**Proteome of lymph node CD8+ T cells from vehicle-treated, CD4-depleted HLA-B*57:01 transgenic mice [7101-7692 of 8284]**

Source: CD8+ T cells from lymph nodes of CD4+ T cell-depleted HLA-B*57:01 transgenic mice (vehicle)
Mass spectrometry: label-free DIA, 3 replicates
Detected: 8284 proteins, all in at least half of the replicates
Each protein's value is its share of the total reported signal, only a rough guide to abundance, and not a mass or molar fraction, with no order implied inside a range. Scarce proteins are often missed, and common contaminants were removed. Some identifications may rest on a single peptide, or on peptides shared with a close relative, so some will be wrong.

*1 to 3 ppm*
Aamdc [Q8R0P4]
Abi2 [P62484]
Acot1/Acot3 [O55137]
Acp3 [Q8CE08]
Acsl6 [Q91WC3]
Actmap [J3QPC3]
Acvr1b [Q61271]
Acvrl1 [Q61288]
Adamtsl1 [Q8BLI0]
Aen [Q9CZI9]
Agtpbp1 [Q641K1]
Ahr [P30561]
Akt3 [Q9WUA6]
Aldh3b2 [E9Q3E1]
Alg14 [Q9D081]
Alox5 [P48999]
Ank1 [Q02357]
Ankrd49 [Q8VE42]
Anpep [P97449]
Anxa3 [O35639]
Aoc3 [O70423]
Ar [P19091]
Arid3a [Q62431]
Arid3b [Q9Z1N7]
Armc5 [Q5EBP3]
Asb14 [Q8C6Y6]
Asb7 [Q91ZU0]
Asph [Q8BSY0]
Aspm [Q8CJ27]
Atf6b [O35451]
Atg14 [Q8CDJ3]
Atg16l2 [Q6KAU8]
Atg4b [Q8BGE6]
Atp4a [Q64436]
Atp7a [Q64430]
Atpsckmt [Q9D1Z3]
B4galt7 [Q8R087]
B9d2 [Q3UK10]
Bcl6 [P41183]
Bet1l [O35153]
Bgn [P28653]
Birc5 [O70201]
Blzf1 [Q8R2X8]
Brca1 [P48754]
Brf1 [Q8CFK2]
Brip1 [Q5SXJ3]
Bsn [O88737]
Btk [P35991]
C9orf72 [Q6DFW0]
Ca3 [P16015]
Ca5b [Q9QZA0]
Calhm2 [Q8VEC4]
Camsap2 [Q8C1B1]
Casp8ap2 [Q9WUF3]
Ccdc28b [Q8CEG5]
Ccdc82 [Q6PG04]
Ccdc83 [Q9D4V3]
Ccnb2 [P30276]
Ccr9 [Q9WUT7]
Cd19 [P25918]
Cd200r4 [Q6XJV4]
Cd3d [P04235]
Cd4 [P06332]
Cd68 [P31996]
Cdc42bpb [Q7TT50]
Cdca3 [Q99M54]
Cdk5rap1 [Q8BTW8]
Cenpb [P27790]
Cenpe [Q6RT24]
Cenpk [Q9ESN5]
Cenpm [Q9CQA0]
Cenpn [Q9CZW2]
Cenpo [Q8K015]
Cenpx [Q8C4X1]
Cep63 [Q3UPP8]
Cfap410 [Q8C6G1]
Cfap97 [Q6ZPR1]
Chad [O55226]
Chek1 [O35280]
Chmp1b2 [Q9CQD4]
Cibar1 [Q8BP22]
Ckmt2 [Q6P8J7]
Cks1b [P61025]
Cln3 [Q61124]
Cluap1 [Q8R3P7]
Cnih1 [O35372]
Cnot6 [Q8K3P5]
Col6a1 [Q04857]
Cox7a1 [P56392]
Cpap [Q569L8]
Cpped1 [Q8BFS6]
Cript [O70333]
Csnk1e [Q9JMK2]
Cttn [Q60598]
Cxcr4 [P70658]
Cyp27a1 [Q9DBG1]
Cyp2d26 [Q8CIM7]
Dazap2 [Q9DCP9]
Dcaf6 [Q9DC22]
Dclre1c [Q8K4J0]
Ddhd1 [Q80YA3]
Deptor [Q570Y9]
Dhrsx [Q8VBZ0]
Dhx32 [Q8BZS9]
Disc1 [Q811T9]
Dlg4 [Q62108]
Dna2 [Q6ZQJ5]
Dntt [P09838]
Dock4 [P59764]
Dok3 [Q9QZK7]
Dsp [E9Q557]
Dst [Q91ZU6]
Dtnb [O70585]
Dtwd2 [Q9D0U1]
Dtx1 [Q61010]
Dusp3 [Q9D7X3]
Dzip1 [Q8BMD2]
E2f3 [O35261]
Ebpl [Q9D0P0]
Egr1 [P08046]
Elane [Q3UP87]
Emilin1 [Q99K41]
Entpd1 [P55772]
Entpd4 [Q9DBT4]
Entr1 [A2AIW0]
Epcam [Q99JW5]
Ext1 [P97464]
Fads1 [Q920L1]
Fads2 [Q9Z0R9]
Fam111a [Q9D2L9]
Fam177a1 [Q8BR63]
Fam185a [Q7TPD2]
Fanca [Q9JL70]
Fancd2 [Q80V62]
Fastk [Q9JIX9]
Fastkd1 [Q6DI86]
Fbn1 [Q61554]
Fbxl4 [Q8BH70]
Fbxo30 [Q8BJL1]
Fbxw2 [Q60584]
Fnip1 [Q68FD7]
Gc [P21614]
Gca [Q8VC88]
Gda [Q9R111]
Gdpd1 [Q9CRY7]
Gen1 [Q8BMI4]
Gin1 [Q8K259]
Glcci1 [Q8K3I9]
Gnaq [P21279]
Gnb4 [P29387]
Gpatch11 [Q3UFS4]
Gpr180 [Q8BPS4]
Gpr65 [Q61038]
Gsk3b [Q9WV60]
Gskip [Q8BGR8]
Gstm4 [Q8R5I6]
Gstt3 [Q99L20]
Gzmk [O35205]
H2ac21 [Q64522]
Haghl [Q9DB32]
Haspin [Q9Z0R0]
Hbp1 [Q8R316]
Hdhd3 [Q9CYW4]
Herc6 [F2Z461]
Hivep1 [Q03172]
Hivep3 [A2A884]
Hjurp [Q6PG16]
Hmgn2 [P09602]
Hmmr [Q00547]
Homer1 [Q9Z2Y3]
Hrg [Q9ESB3]
Hspg2 [Q05793]
Id3 [P41133]
Iffo2 [Q8R2V2]
Ifnar1 [P33896]
Ift20 [Q61025]
Igkv12-41 [P01635]
Igkv9-120 [P01639]
Igsf8 [Q8R366]
Ikzf4 [Q8C208]
Il10rb [Q61190]
Il3ra [P26952]
Inppl1 [Q6P549]
Ipp [P28575]
Iqce [Q6PCQ0]
Irf8 [P23611]
Itga1 [Q3V3R4]
Itgb3bp [Q9CQ82]
Itm2b [O89051]
Itsn1 [Q9Z0R4]
Jade1 [Q6ZPI0]
Jade3 [Q6IE82]
Jmjd4 [Q8BFT6]
Jup [Q02257]
Katnip [Q8C753]
Kcnma1 [Q08460]
Kctd20 [Q8CDD8]
Kif23 [E9Q5G3]
Kif3b [Q61771]
Klf6 [O08584]
Klf7 [Q99JB0]
Klhl12 [Q8BZM0]
Klhl20 [Q8VCK5]
Klhl7 [Q8BUL5]
Klrb1b [P27812]
Lamc1 [P02468]
Lcmt2 [Q8BYR1]
Ldlr [P35951]
Leg1 [Q8C6C9]
Lgalsl [Q8VED9]
Lima1 [Q9ERG0]
Lpo [Q5SW46]
Lrp1 [Q91ZX7]
Lrrc25 [Q8K1T1]
Lrrc28 [Q3TX51]
Lrrc58 [Q3UGP9]
Lrrk1 [Q3UHC2]
Luzp1 [Q8R4U7]
Lyrm2 [Q8R033]
Lyz1 [P17897]
Maco1 [Q7TQE6]
Mansc4 [Q3UU94]
Maob [Q8BW75]
Map7 [O88735]
Mapk12 [O08911]
Marchf7 [Q9WV66]
Mbd4 [Q9Z2D7]
Mbnl2 [Q8C181]
Mbtps2 [Q8CHX6]
Mcph1 [Q7TT79]
Med9 [Q8VCS6]
Melk [Q61846]
Mettl6 [Q8BVH9]
Mex3c [Q05A36]
Mfsd14a [P70187]
Mgme1 [Q9CXC3]
Mier2 [Q3U3N0]
Miga1 [Q4QQM5]
Mindy2 [Q6PDI6]
Mlkl [Q9D2Y4]
Mmadhc [Q99LS1]
Mospd3 [Q8BGG6]
Mphosph9 [A6H5Y1]
Msrb1 [Q9JLC3]
Mtcp1 [Q60945]
Mtf1 [Q07243]
Mthfr [Q9WU20]
Myc [P01108]
Myo19 [Q5SV80]
Myo9a [Q8C170]
Naip2 [Q9QUK4]
Ndc80 [Q9D0F1]
Ndfip2 [Q91ZP6]
Ndst1 [Q3UHN9]
Nebl [Q9DC07]
Nek3 [Q9R0A5]
Neurl4 [Q5NCX5]
Nfix [P70257]
Noct [O35710]
Nrif1 [Q923B3]
Nsl1 [Q8K305]
Nudt15 [Q8BG93]
Nudt4 [Q8R2U6]
Obp2a [Q8K1H9]
Orc6 [Q9WUJ8]
Otud3 [B1AZ99]
P01630 – Ig kappa chain V-II region 7S34.1
P01741 – Ig heavy chain V region
P01853 – T-cell receptor gamma chain C region C10.5
P01878 – Ig alpha chain C region
P18526 – Ig heavy chain V region 345
P2ry10 [Q8BFU7]
Paat [Q9D2Q3]
Paip2 [Q9D6V8]
Parp8 [Q3UD82]
Pax5 [Q02650]
Pde4a [O89084]
Pex26 [Q8BGI5]
Pglyrp1 [O88593]
Pias3 [O54714]
Piga [Q64323]
Pigl [Q5SX19]
Pik3cb [Q8BTI9]
Pja1 [O55176]
Pklr [P53657]
Pkmyt1 [Q9ESG9]
Pkp4 [Q68FH0]
Pla2g6 [P97819]
Plcl1 [Q3USB7]
Plcxd2 [B2RXA1]
Plekha6 [Q7TQG1]
Plxnb2 [B2RXS4]
Pmf1 [Q9CPV5]
Pnpla6 [Q3TRM4]
Pou2f2 [Q00196]
Ppip5k1 [A2ARP1]
Ppp1r37 [Q8BKR5]
Prkce [P16054]
Prkcz [Q02956]
Prnp [P04925]
Psmc3ip [O35047]
Psrc1 [Q9D0P7]
Ptgr1 [Q91YR9]
Ptprj [Q64455]
Pycr1 [Q922W5]
Pyroxd1 [Q3TMV7]
Q3TEI4 – Uncharacterized protein C15orf39 homolog
Q3UE31 – Uncharacterized protein KIAA0930 homolog
Q5XFZ0 – UPF0711 protein C18orf21 homolog
Q8K207 – Uncharacterized protein C1orf21 homolog
Q8K2W9 – Uncharacterized protein C14orf93 homolog
Q8R092 – Protein C1orf43 homolog
Q9CYI0 – Protein Njmu-R1
Q9D2X8 – Uncharacterized protein C8orf76 homolog
Q9D9H8 – Mitochondrial protein C2orf69 homolog
Qsox1 [Q8BND5]
Rab12 [P35283]
Rab28 [Q99KL7]
Rab30 [Q923S9]
Rab31 [Q921E2]
Rab40c [Q8VHQ4]
Rabl2 [E9Q9D5]
Rabl3 [Q9D4V7]
Rad51 [Q08297]
Rad51b [O35719]
Rad51d [O55230]
Rad54l [P70270]
Raver2 [Q7TPD6]
Rbis [Q0VG62]
Rbm4 [Q8C7Q4]
Recql4 [Q75NR7]
Relt [Q8BX43]
Renbp [P82343]
Retnlg [Q8K426]
Retreg1 [Q8VE91]
Rfx3 [P48381]
Rhob [P62746]
Rhoq [Q8R527]
Ripor1 [Q68FE6]
Rmdn2 [Q8BSE0]
Rmi1 [Q9D4G9]
Rnf187 [Q8BFX1]
Rnf19a [P50636]
Romo1 [P60603]
Rpgr [Q9R0X5]
Rps6kc1 [Q8BLK9]
Rpusd3 [Q14AI6]
Rrn3 [B2RS91]
Rtel1 [Q0VGM9]
Rubcn [Q80U62]
Rusc1 [Q8BG26]
Rxra [P28700]
Rybp [Q8CCI5]
Ryr1 [E9PZQ0]
S100a8 [P27005]
S100a9 [P31725]
Scamp1 [Q8K021]
Scoc [Q78YZ6]
Sema4f [Q9Z123]
Senp2 [Q91ZX6]
Senp8 [Q9D2Z4]
Sepsecs [Q6P6M7]
Serpina1a/Serpina1c [P07758]
Serping1 [P97290]
Sesn1 [P58006]
Setd5 [Q5XJV7]
Sfmbt2 [Q5DTW2]
Sgms1 [Q8VCQ6]
Sh2d1a [O88890]
Sh3rf1 [Q69ZI1]
Sipa1l3 [G3X9J0]
Sirt4 [Q8R216]
Ski [Q60698]
Slc12a4 [Q9JIS8]
Slc20a1 [Q61609]
Slc25a23 [Q6GQS1]
Slc25a26 [Q5U680]
Slc25a42 [Q8R0Y8]
Slc27a3 [O88561]
Slc30a9 [Q5IRJ6]
Slc35a3 [Q8R1T4]
Slc35b3 [Q922Q5]
Slc35c2 [Q8VCX2]
Slc39a4 [Q78IQ7]
Slc39a6 [Q8C145]
Slc41a1 [Q8BJA2]
Slco3a1 [Q8R3L5]
Slx1b [Q8BX32]
Smcr8 [Q3UMB5]
Smim7 [Q5RKS2]
Snapc5 [Q8R2K7]
Sord [Q64442]
Spata2 [Q8K004]
Spata2l [Q8BNN1]
Spc24 [Q9D083]
Spop [Q6ZWS8]
Sprtn [G3X912]
Ssh3 [Q8K330]
St3gal4 [Q91Y74]
St3gal6 [Q8VIB3]
Stk11 [Q9WTK7]
Stk38l [Q7TSE6]
Styx [Q60969]
Sufu [Q9Z0P7]
Swsap1 [Q8VCI7]
Tacc3 [Q9JJ11]
Taf1d [Q9D4V4]
Tagap [B2RWW0]
Taok1 [Q5F2E8]
Tatdn3 [Q3U1C6]
Tbc1d24 [Q3UUG6]
TCAIM [Q66JZ4]
Tcf12 [Q61286]
Tchp [Q3TVW5]
Thap7 [Q8VCZ3]
Thnsl2 [Q80W22]
Ticrr [Q8BQ33]
Tktl2 [Q9D4D4]
Tlcd1 [Q99JT6]
Tlk1 [Q8C0V0]
Tlr2 [Q9QUN7]
Tlr3 [Q99MB1]
Tlr7 [P58681]
Tmed9 [Q99KF1]
Tmem104 [Q3TB48]
Tmem106a [Q8VC04]
Tmem135 [Q9CYV5]
Tmem154 [Q8C4Q9]
Tmem177 [Q8BPE4]
Tmem222 [Q8BVA2]
Tmem231 [Q3U284]
Tmem237 [Q3V0J1]
Tmem242 [Q8VCR3]
Tmem267 [Q8VDR5]
Tmem59 [Q9QY73]
Tmub2 [Q3V209]
Tnfrsf14 [Q80WM9]
Tnip2 [Q99JG7]
Tnks [Q6PFX9]
Tomm7 [Q9D173]
Tox [Q66JW3]
Tp53bp2 [Q8CG79]
Traf3ip1 [Q149C2]
Trappc6a [Q78XR0]
Trim44 [Q9QXA7]
Trim8 [Q99PJ2]
Trip10 [Q8CJ53]
Trpc2 [Q9R244]
Trpm7 [Q923J1]
Trub2 [Q91WG3]
Tstd2 [Q3U269]
Ttl [P38585]
Ttyh3 [Q6P5F7]
Twsg1 [Q9EP52]
Uevld [Q3U1V6]
Ufc1 [Q9CR09]
Ufsp1 [Q9CZP0]
Ugt1a6 [Q64435]
Uhmk1 [P97343]
Usp22 [Q5DU02]
Usp33 [Q8R5K2]
Usp37 [Q8C0R0]
Usp6nl [Q80XC3]
Vat1l [Q80TB8]
Vps37c [Q8R105]
Vps9d1 [Q8C190]
Wdr25 [E9Q349]
Wdsub1 [Q9D0I6]
Wipf2 [Q6PEV3]
Yif1b [Q9CX30]
Yipf6 [Q8BR70]
Yod1 [Q8CB27]
Zbed3 [Q9D0L1]
Zbed4 [Q80WQ9]
Zbed6 [D2EAC2]
Zbtb20 [Q8K0L9]
Zbtb22 [Q9Z0G7]
Zbtb3 [Q91X45]
Zbtb43 [Q9DAI4]
Zbtb5 [Q7TQG0]
Zbtb8os [Q505B7]
Zc3h8 [Q9JJ48]
Zdhhc15 [Q8BGJ0]
Zfat [Q7TS63]
Zfp120 [Q8BZW4]
Zfp54 [E9PW05]
Zhx1 [P70121]
Zkscan1 [Q8BGS3]
Znf12 [Q7TSI0]
Znf146 [Q8BQN6]
Znf219 [Q6IQX8]
Znf277 [E9Q6D6]
Znf507 [Q6ZPY5]
Znf513 [Q6PD29]
Znf609 [Q8BZ47]
Znf692 [Q3U381]
Znf879 [Q8BI99]
Znrf1 [Q91V17]
Zscan2 [Q07230]

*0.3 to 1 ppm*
Ak4 [Q9WUR9]
Alcam [Q61490]
Apob [E9Q414]
Atg10 [Q8R1P4]
Atg4d [Q8BGV9]
Bloc1s6 [Q9R0C0]
Bst1 [Q64277]
Ccl9 [P51670]
Cep131 [Q62036]
Cep170b [Q80U49]
Cir1 [Q9DA19]
Cnep1r1 [Q3UJ81]
Coa8 [Q9CQW7]
Cop1 [Q9R1A8]
Cxcl10 [P17515]
Dctd [Q8K2D6]
Dcun1d4 [Q8CCA0]
Dennd5a [Q6PAL8]
Dolpp1 [Q9JMF7]
Dpy19l4 [A2AJQ3]
Dtl [Q3TLR7]
Ece1 [Q4PZA2]
Eme1 [Q8BJW7]
Enpp5 [Q9EQG7]
Eola1 [Q9D1F3]
Ephb6 [O08644]
Fam13b [Q8K2H3]
Fbh1 [Q8K2I9]
Fbxl3 [Q8C4V4]
Fbxo10 [Q7TQF2]
Fbxw4 [Q9JMJ2]
Fgd2 [Q8BY35]
Furin [P23188]
Golm2 [Q6P2L7]
Havcr2 [Q8VIM0]
Herpud1 [Q9JJK5]
Hook2 [Q7TMK6]
Josd2 [Q9CR30]
Kctd5 [Q8VC57]
Kif18b [Q6PFD6]
Leprot [O89013]
Maged1 [Q9QYH6]
Map4k5 [Q8BPM2]
Mbd6 [Q3TY92]
Med11 [Q9D8C6]
Mettl25b [Q8BZG5]
Mgrn1 [Q9D074]
Midn [Q3TPJ7]
Mup18/Mup17/Mup6/… [A2BIM8]
Myadm [O35682]
Myh14 [Q6URW6]
Neu3 [Q9JMH7]
Nf1 [Q04690]
Ninj1 [O70131]
Oip5 [A2AQ14]
Pask [Q8CEE6]
Pheta1 [Q8BH49]
Plk1 [Q07832]
Plxna1 [P70206]
Polr2j [O08740]
Ppic [P30412]
Ppm1j [Q149T7]
Prkra [Q9WTX2]
Ptgfrn [Q9WV91]
Pttg1 [Q9CQJ7]
Rad52 [P43352]
Rassf3 [Q99P51]
Rfwd3 [Q8CIK8]
Rit1 [P70426]
Rnf130 [Q8VEM1]
Rnf135 [Q9CWS1]
Rnf139 [Q7TMV1]
Rpl37 [Q9D823]
Serac1 [Q3U213]
Sgo1 [Q9CXH7]
Slc35f2 [Q7TML3]
Slc37a2 [Q9WU81]
Slc4a1 [P04919]
Spata3 [Q9D9T6]
Stradb [Q8K4T3]
Tada2a [Q8CHV6]
Tasp1 [Q8R1G1]
Tlr1 [Q9EPQ1]
Tmem129 [Q8K304]
Tmem39a [Q9CYC3]
Tnfrsf9 [P20334]
Tp53 [P02340]
Trpc4 [Q9QUQ5]
Ttc32 [Q9DAC7]
Vps54 [Q5SPW0]
Ybey [Q8CAV0]
Zfp90 [Q61967]
Znhit3 [Q9CQK1]